Negative-mode lipid species in radioresistant versus parental MDA-MB-231 breast cancer cells

A radioresistant subline of MDA-MB-231 triple-negative breast cancer cells was selected with 25 fractions of 2 Gy radiation over five weeks and compared with the unirradiated parental line. Lipid extracts were analysed by direct-infusion nanoelectrospray mass spectrometry in negative ion mode, which detects lipids such as phosphatidylinositols, phosphatidylserines and phosphatidylethanolamines.

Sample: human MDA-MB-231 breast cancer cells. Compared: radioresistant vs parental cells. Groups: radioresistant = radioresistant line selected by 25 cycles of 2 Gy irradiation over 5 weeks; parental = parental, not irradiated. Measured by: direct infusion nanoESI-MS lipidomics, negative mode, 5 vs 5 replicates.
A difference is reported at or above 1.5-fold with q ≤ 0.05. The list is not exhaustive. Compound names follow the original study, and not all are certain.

Of 25 compounds tested, 1 was higher and 4 lower in “radioresistant” than in “parental”.

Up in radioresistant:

| Metabolite | Fold | Same direction in |
| --- | --- | --- |
| PE 18:0_20:4 | 1.7x | 5/5 |

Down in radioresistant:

| Metabolite | Fold | Same direction in |
| --- | --- | --- |
| PI 18:0_18:1 | 1.7x | 5/5 |
| PI 16:0_18:1 | 1.6x | 5/5 |
| PI 18:1_18:1 | 1.6x | 5/5 |
| PS 18:0_22:5 | 1.5x | 5/5 |

Several phosphatidylinositols with oleoyl or palmitoyl chains are lower in the radioresistant cells, while PE 18:0_20:4 is higher. Species assignments from direct infusion should be treated as tentative.